COPS2 (COP9 signalosome complex subunit 2) in Bos taurus

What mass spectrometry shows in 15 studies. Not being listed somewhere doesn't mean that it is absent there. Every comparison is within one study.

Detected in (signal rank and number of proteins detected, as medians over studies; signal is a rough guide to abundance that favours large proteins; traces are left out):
8-12 cell embryo; rank 400 of 1600 (1 study)
submandibular gland; rank 600 of 3100 (1 study)
arcuate nucleus; rank 800 of 4300 (1 study)
kidney; rank 960 of 5200 (1 study)
rumen epithelium; rank 840 of 3000 (1 study)
granulosa cells; rank 1000 of 4100 (1 study)
skeletal muscle; rank 520 of 940 (1 study)
embryo; rank 740 of 1700 (1 study)
MDBK cells (Bos taurus with Caprine alphaherpesvirus 1); rank 1000 of 3100 (1 study)
4-6 cell embryo; rank 740 of 1600 (1 study)
MDBK cells; rank 1000 of 3100 (1 study)
anterior pituitary; rank 1100 of 3800 (1 study)
myoblasts; rank 1300 of 4800 (1 study)
testis; rank 1300 of 4400 (1 study)
vitreous humor; rank 800 of 1200 (1 study)
blastocyst; rank 1100 of 2200 (2 studies, 1100 to 1200)
endometrial epithelial cells; rank 1000 of 1700 (1 study)